FA_desaturase domain-containing protein (SCD), Gallus gallus

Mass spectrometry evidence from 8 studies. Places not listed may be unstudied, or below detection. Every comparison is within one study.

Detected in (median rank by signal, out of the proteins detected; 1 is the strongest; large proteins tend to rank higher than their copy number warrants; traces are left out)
- liver  no. 160 of 5300 (1 study)
- DT40 cells  no. 900 of 5100 (2 studies, 600 to 1200)
- chondrogenic micromass culture  no. 1300 of 5900 (1 study)
- midbrain  no. 2100 of 5800 (1 study)
- embryonic fibroblasts  no. 1400 of 2300 (1 study)
- bursa of Fabricius (Gallus gallus with Reticuloendotheliosis virus)  no. 2600 of 5600 (1 study)

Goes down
- day 15 vs day 1 of chondrogenic culture [chondrogenic micromass cultures from chicken embryonic limb bud chondroprogenitor cells]: 2.5-fold (n=3)
- day 6 vs day 1 of chondrogenic culture [chondrogenic micromass cultures from chicken embryonic limb bud chondroprogenitor cells]: 3.5-fold (n=3)

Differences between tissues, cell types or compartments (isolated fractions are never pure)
- migrasomes (collagen) vs cell body [Gallus gallus embryo cells]: 1.8-fold lower (n=3)